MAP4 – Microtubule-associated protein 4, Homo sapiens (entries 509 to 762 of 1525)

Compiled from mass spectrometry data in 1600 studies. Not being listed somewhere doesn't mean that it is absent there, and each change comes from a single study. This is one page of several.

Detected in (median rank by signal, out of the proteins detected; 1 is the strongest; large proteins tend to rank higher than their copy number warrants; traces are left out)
* menstrual blood-derived mesenchymal stem cells  no. 270 of 1300 (1 study)
* H1688 cells  no. 350 of 2200 (1 study)
* CD3+ T cells  no. 420 of 3100 (1 study)
* HT-29 cells  no. 640 of 7100 (6 studies, 60 to 2100)
* Expi293F cells  no. 440 of 3400 (1 study)
* kidney organoids  no. 470 of 3800 (2 studies, 310 to 640)
* liver metastasis  no. 640 of 7000 (1 study)
* HMEC-1 cells  no. 440 of 3300 (1 study)
* blastocyst  no. 580 of 5800 (1 study)
* skin  no. 380 of 2400 (14 studies, middle half 270 to 600)
* Kasumi-1 cells  no. 520 of 4500 (3 studies, 120 to 520)
* H460 cells  no. 530 of 4800 (2 studies, 520 to 540)
* SW480 cells  no. 620 of 6500 (9 studies, middle half 410 to 760)
* carotid artery  no. 360 of 2200 (1 study)
* 451Lu cells  no. 490 of 4000 (1 study)
* LGG275 astrocytoma cells  no. 570 of 5300 (1 study)
* HSB-2 cells  no. 450 of 3300 (1 study)
* thyroid gland  no. 500 of 4000 (3 studies, 450 to 960)
* CD4+ T cells  no. 560 of 5200 (4 studies, 410 to 2300)
* skin organoid epidermis  no. 660 of 7100 (1 study)
* visceral adipose tissue  no. 370 of 2300 (3 studies, 160 to 420)
* Mono-Mac-6 cells  no. 610 of 6000 (1 study)
* enteroids  no. 620 of 6300 (1 study)
* cerebellar white matter  no. 240 of 890 (1 study)
* soleus muscle  no. 540 of 4700 (2 studies, 420 to 660)
* MKN cells  no. 370 of 2200 (1 study)
* honeycomb cyst airway  no. 470 of 3500 (1 study)
* A549-ACE2 cells (Homo sapiens with Severe acute respiratory syndrome-related coronavirus)  no. 600 of 5700 (1 study)
* SK-MEL-147 cells  no. 710 of 8000 (1 study)
* colon goblet cells  no. 660 of 6800 (1 study)
* UPMD2 cells  no. 450 of 3200 (1 study)
* NCI-H1650 cells  no. 460 of 3300 (1 study)
* intestinal organoids  no. 280 of 1200 (2 studies, 110 to 450)
* alveoli  no. 300 of 1400 (1 study)
* adrenal gland  no. 650 of 6300 (3 studies, 510 to 1800)
* HGEK-16 gingival keratinocytes (Homo sapiens with Aggregatibacter aphrophilus with Aggregatibacter actinomycetemcomitans)  no. 470 of 3300 (1 study)
* OCI-AML5 cells  no. 630 of 5900 (1 study)
* iPSC-derived neural stem cells (Homo sapiens with Zika virus)  no. 320 of 1500 (1 study)
* cerebral cortex  no. 560 of 4600 (6 studies, 280 to 2200)
* differentiated neural progenitor cells  no. 640 of 5900 (1 study)
* cerebellar cortex  no. 280 of 1100 (2 studies, 240 to 320)
* 2102Ep cells  no. 470 of 3200 (1 study)
* SU.86.86 cells  no. 740 of 7900 (1 study)
* naive B cells  no. 480 of 3300 (2 studies, 400 to 550)
* oral squamous cell carcinoma  no. 560 of 4600 (1 study)
* HaCaT cells  no. 470 of 3200 (8 studies, middle half 360 to 690)
* SiHa cells  no. 320 of 1400 (1 study)
* Jurkat cells  no. 620 of 5600 (19 studies, middle half 450 to 1100)
* HepG2 cells  no. 650 of 6000 (20 studies, middle half 520 to 730)
* SQ20B cells  no. 480 of 3200 (1 study)
* MM6 cells  no. 650 of 5900 (1 study)
* HEK293 cells  no. 620 of 5500 (52 studies, middle half 400 to 900)
* SNU-387 cells  no. 670 of 6300 (2 studies, 460 to 880)
* OCI-AML3 cells  no. 550 of 4300 (3 studies, 480 to 720)
* skin dermal-epidermal junction  no. 260 of 920 (1 study)
* high-grade glioma  no. 500 of 3500 (2 studies, 250 to 750)
* Burkitt lymphoma tumor  no. 590 of 4900 (1 study)
* activated CD4+ T cells  no. 500 of 3400 (1 study)
* epidermal keratinocytes  no. 430 of 2600 (2 studies, 260 to 600)
* esophagus  no. 450 of 2800 (6 studies, 190 to 1100)
* MM.1S cells  no. 640 of 5600 (8 studies, middle half 430 to 760)
* breast  no. 410 of 2300 (6 studies, 100 to 610)
* decidua  no. 370 of 1900 (1 study)
* anterior lens capsule  no. 630 of 5500 (1 study)
* exocrine pancreas parenchyma  no. 430 of 2500 (1 study)
* heart  no. 450 of 2800 (5 studies, 160 to 1100)
* Caki-2 cells  no. 490 of 3300 (1 study)
* ileum  no. 510 of 3500 (1 study)
* ML-2 cells  no. 660 of 5800 (1 study)
* iPSC-derived neural stem cells  no. 340 of 1500 (1 study)
* HCC38 cells  no. 270 of 960 (1 study)
* prostate  no. 440 of 2500 (4 studies, 180 to 1100)
* EGI-1 cells  no. 660 of 5800 (1 study)
* white matter  no. 390 of 2000 (6 studies, 280 to 680)
* iPSC-derived neural stem cells (Homo sapiens with Dengue virus)  no. 340 of 1500 (1 study)
* cardiac organoids  no. 640 of 5200 (2 studies, 460 to 820)
* dermal interstitial fluid  no. 320 of 1300 (1 study)
* B cells  no. 480 of 2900 (3 studies, 88 to 870)
* OV231 cells  no. 750 of 7200 (1 study)
* HGEK-16 gingival keratinocytes (Homo sapiens with Aggregatibacter actinomycetemcomitans)  no. 510 of 3300 (1 study)
* NCI-H23 cells  no. 650 of 5400 (2 studies, 550 to 760)
* monocytes  no. 480 of 3000 (3 studies, 390 to 980)
* SeAx cells  no. 520 of 3500 (1 study)
* conventional CD4+ T cells  no. 480 of 3000 (1 study)
* liver spheroids  no. 540 of 3700 (2 studies, 240 to 840)
* medial ganglionic eminence  no. 250 of 760 (1 study)
* epidermis  no. 410 of 2100 (4 studies, 160 to 820)
* MDA-MB-435 cells  no. 400 of 2000 (1 study)
* type 1 skeletal muscle fibers  no. 390 of 1900 (1 study)
* SUIT-2 cells  no. 430 of 2300 (2 studies, 400 to 460)
* SNU-475 cells  no. 290 of 1000 (1 study)
* cortical neurons  no. 420 of 2200 (1 study)
* arterial media  no. 230 of 670 (1 study)
* ventricular zone  no. 460 of 2600 (1 study)
* pancreatic islets  no. 580 of 4100 (4 studies, 32 to 1200)
* type 2 skeletal muscle fibers  no. 400 of 1900 (1 study)
* AsPC-1 cells  no. 580 of 4000 (3 studies, 230 to 620)
* SW48 cells  no. 540 of 3400 (1 study)
* double-positive cells  no. 700 of 5800 (1 study)
* iPSC-derived cardioids  no. 630 of 4600 (1 study)
* hCMEC/D3 cells  no. 690 of 5500 (2 studies, 280 to 1100)
* patient-derived glioblastoma cells  no. 600 of 4100 (1 study)
* lymphoma cell lines  no. 890 of 9100 (1 study)
* brainstem organoids  no. 520 of 3000 (1 study)
* HGEK-16 gingival keratinocytes  no. 520 of 3100 (1 study)
* mammary gland  no. 290 of 950 (1 study)
* H1944 cells  no. 490 of 2700 (1 study)
* T cells  no. 580 of 3700 (7 studies, 490 to 890)
* T47D cells  no. 620 of 4300 (8 studies, middle half 420 to 960)
* trophoblast stem cells  no. 700 of 5200 (2 studies, 180 to 1200)
* Ramos cells  no. 650 of 4500 (5 studies, 380 to 1000)
* pancreas  no. 580 of 3600 (6 studies, 370 to 1600)
* peripheral blood mononuclear cells  no. 750 of 5900 (5 studies, 200 to 1500)
* IMR-32 cells  no. 550 of 3200 (1 study)
* adipose-derived stem cells  no. 540 of 3100 (1 study)
* thoracic aorta  no. 810 of 6800 (1 study)
* MEG-01 cells  no. 850 of 7300 (2 studies, 810 to 890)
* monocyte-derived dendritic cells  no. 460 of 2100 (1 study)
* SK-N-BE(2) cells (Homo sapiens with Human alphaherpesvirus 3)  no. 740 of 5600 (1 study)
* iPSC-derived podocytes  no. 580 of 3400 (1 study)
* left ventricle myocardium  no. 520 of 2700 (3 studies, 480 to 640)
* C3A cells  no. 590 of 3400 (1 study)
* MCF-7 cells  no. 650 of 4200 (35 studies, middle half 440 to 960)
* BEAS-2B cells  no. 500 of 2500 (3 studies, 160 to 540)
* MOLT-16 cells  no. 580 of 3400 (1 study)
* trigeminal ganglion  no. 480 of 2300 (1 study)
* RMG-1 cells  no. 510 of 2500 (1 study)
* HPAF-II cells  no. 530 of 2700 (3 studies, 420 to 680)
* monocyte-derived macrophages  no. 670 of 4300 (9 studies, middle half 590 to 920)
* CCRF-CEM cells  no. 620 of 3600 (1 study)
* neural stem cell spheroids  no. 530 of 2600 (1 study)
* HGEK-16 gingival keratinocytes (Homo sapiens with Aggregatibacter aphrophilus)  no. 590 of 3300 (1 study)
* anus  no. 520 of 2600 (1 study)
* femoral artery  no. 620 of 3600 (1 study)
* cultured adipocytes  no. 800 of 6000 (1 study)
* JeKo-1 cells  no. 780 of 5500 (1 study)
* T-REx-293 cells  no. 880 of 7100 (2 studies, 700 to 1100)
* limbal epithelial stem cells  no. 670 of 4100 (1 study)
* alveolar type 2 epithelial cells  no. 540 of 2600 (1 study)
* MOLM-13 cells  no. 820 of 5800 (3 studies, 630 to 910)
* QH cells  no. 640 of 3500 (1 study)
* placental villi  no. 610 of 3200 (1 study)
* PL45 cells  no. 540 of 2500 (1 study)
* craniopharyngioma  no. 650 of 3600 (1 study)
* MKN45 cells  no. 530 of 2400 (1 study)
* blood platelets  no. 610 of 3200 (3 studies, 210 to 1200)
* skeletal muscle  no. 500 of 2100 (17 studies, middle half 360 to 630)
* placental villi (Homo sapiens with Zika virus)  no. 620 of 3200 (1 study)
* THP-1 cells (Homo sapiens with Semliki Forest virus)  no. 760 of 4900 (1 study)
* memory T cells  no. 810 of 5500 (1 study)
* SW620 cells  no. 770 of 5000 (6 studies, 410 to 1400)
* HPDE cells  no. 550 of 2500 (1 study)
* striatum  no. 320 of 840 (1 study)
* neurons  no. 830 of 5800 (1 study)
* CD8+ T cells  no. 530 of 2400 (4 studies, 440 to 600)
* NUGC-4 cells  no. 530 of 2300 (1 study)
* PeTa cells  no. 670 of 3700 (1 study)
* OCI-AML2 cells  no. 800 of 5200 (2 studies, 550 to 1100)
* meninges  no. 540 of 2400 (1 study)
* intestine  no. 540 of 2400 (2 studies, 290 to 790)
* kidney  no. 620 of 3100 (8 studies, middle half 460 to 820)
* THP-1 cells  no. 740 of 4400 (19 studies, middle half 630 to 1100)
* colon mucosa  no. 680 of 3700 (4 studies, 440 to 1100)
* iPSC-derived midbrain dopaminergic neurons  no. 920 of 6800 (2 studies, 200 to 1600)
* interventricular septum  no. 840 of 5400 (1 study)
* Hs 766T cells  no. 560 of 2400 (2 studies, 540 to 570)
* THP-1 macrophages  no. 720 of 4000 (10 studies, middle half 310 to 990)
* UT-7 cells  no. 870 of 5900 (1 study)
* cardiac microtissue  no. 660 of 3300 (1 study)
* T24 cells  no. 760 of 4400 (4 studies, 420 to 1100)
* MV4-11 cells  no. 920 of 6300 (6 studies, 600 to 2400)
* hESC-derived organoids  no. 980 of 7200 (1 study)
* thymus  no. 650 of 3100 (1 study)
* 2-cell embryo  no. 910 of 6100 (1 study)
* right atrial appendage  no. 740 of 3900 (1 study)
* prostate cancer organoids  no. 990 of 7100 (1 study)
* CuFi-5 cells  no. 710 of 3700 (1 study)
* germinal vesicle oocytes  no. 920 of 6000 (1 study)
* HL-60 cells  no. 870 of 5400 (5 studies, 340 to 2400)
* A673 cells  no. 920 of 5900 (2 studies, 410 to 1400)
* TT cells  no. 1100 of 8100 (1 study)
* induced hepatocytes  no. 920 of 5900 (1 study)
* WaGa cells (Homo sapiens with Merkel cell polyomavirus)  no. 780 of 4200 (1 study)
* placenta  no. 550 of 2100 (2 studies, 450 to 650)
* dentate gyrus  no. 850 of 4900 (1 study)
* H292 cells  no. 500 of 1700 (1 study)
* CD8+ CAR-T cells  no. 980 of 6400 (1 study)
* tonsil  no. 740 of 3600 (2 studies, 730 to 740)
* QBI-293 cells  no. 1000 of 7000 (1 study)
* vagina (microbial community with Homo sapiens)  no. 280 of 520 (1 study)
* exocrine pancreas  no. 940 of 5800 (2 studies, 710 to 1200)
* lung airway cells  no. 480 of 1500 (1 study)
* C-33 A cells  no. 460 of 1400 (1 study)
* small airway  no. 640 of 2600 (1 study)
* medulla oblongata  no. 670 of 2900 (1 study)
* pancreatic tumor epithelium  no. 700 of 3200 (1 study)
* VL-17A cells  no. 980 of 6100 (1 study)
* microglia  no. 1100 of 7200 (1 study)
* seminal vesicle  no. 540 of 1800 (1 study)
* SUP-T1 cells  no. 660 of 2700 (2 studies, 520 to 800)
* right ventricle myocardium  no. 650 of 2600 (1 study)
* N/TERT-1 keratinocytes  no. 1100 of 6900 (1 study)
* HCC827 cells  no. 860 of 4500 (2 studies, 240 to 1500)
* ACH-3P cells  no. 660 of 2600 (1 study)
* frontal cortex  no. 770 of 3500 (6 studies, 430 to 1600)
* umbilical cord blood  no. 610 of 2200 (1 study)
* colorectal cancer organoids  no. 1000 of 6200 (3 studies, 77 to 1300)
* THP-1 cells (Homo sapiens with Mycobacterium marinum)  no. 720 of 3100 (1 study)
* hepatocyte spheroids  no. 740 of 3200 (3 studies, 540 to 940)
* intestinal organoid monolayers (Homo sapiens with microbial community)  no. 1000 of 6300 (1 study)
* neuroblastoma cells  no. 680 of 2700 (2 studies, 520 to 840)
* proximal colon  no. 520 of 1600 (1 study)
* LOUCY cells  no. 800 of 3600 (1 study)
* NLF cells  no. 790 of 3600 (1 study)
* pancreatic ductal adenocarcinoma cells  no. 500 of 1400 (1 study)
* KARPAS-45 cells  no. 770 of 3400 (1 study)
* BxPC-3 cells  no. 780 of 3300 (3 studies, 400 to 780)
* distal colon  no. 530 of 1600 (1 study)
* naive T cells  no. 1000 of 5400 (1 study)
* stratum corneum  no. 810 of 3500 (1 study)
* EBC-1 cells  no. 970 of 5000 (2 studies, 890 to 1000)
* stem cell-derived islets  no. 940 of 4700 (1 study)
* SW1463 cells  no. 1300 of 8600 (1 study)
* NB4 cells  no. 980 of 4900 (2 studies, 320 to 1600)
* IMR-90 cells  no. 1200 of 7500 (1 study)
* gingiva  no. 540 of 1400 (1 study)
* pluripotent stem cells  no. 1100 of 5600 (1 study)
* skin mast cells  no. 770 of 2900 (1 study)
* SU-DIPGXIII cells  no. 730 of 2600 (1 study)
* CD8+ T cell clones  no. 760 of 2800 (1 study)
* PEER cells  no. 830 of 3400 (1 study)
* brainstem  no. 910 of 4000 (1 study)
* iPSC-derived midbrain progenitor cells  no. 1200 of 6700 (1 study)
* ascending colon  no. 690 of 2300 (1 study)
* BT-20 cells  no. 1100 of 6000 (2 studies, 170 to 2100)
* SK-N-BE(2) cells  no. 1200 of 6600 (2 studies, 610 to 1700)
* NCI-H292 cells  no. 660 of 2000 (1 study)
* differentiated SH-SY5Y cells  no. 540 of 1300 (1 study)
* Capan-2 cells  no. 730 of 2400 (3 studies, 490 to 900)
* bone marrow plasma cells  no. 1000 of 4900 (2 studies, 220 to 1900)
* chronic lymphocytic leukemia cells  no. 920 of 3800 (3 studies, 420 to 1600)
* pancreatic ductal adenocarcinoma xenograft (Homo sapiens with Mus musculus)  no. 800 of 2800 (1 study)
* adipose tissue mast cells  no. 820 of 3000 (1 study)
* uterosacral ligament  no. 450 of 870 (1 study)
* intermediate monocytes  no. 980 of 4100 (1 study)
* HepAD38 cells  no. 1000 of 4400 (1 study)
* skin tumor  no. 1200 of 6500 (1 study)
* mature scar  no. 580 of 1400 (1 study)
* NBL-S cells  no. 970 of 3900 (1 study)
* platelets  no. 920 of 3500 (5 studies, 390 to 2300)
* BT12 cells  no. 760 of 2400 (1 study)
* terminal ileum  no. 610 of 1500 (1 study)
* acute myeloid leukemia cells  no. 1000 of 4300 (1 study)
* cerebellum  no. 970 of 3700 (5 studies, 320 to 1900)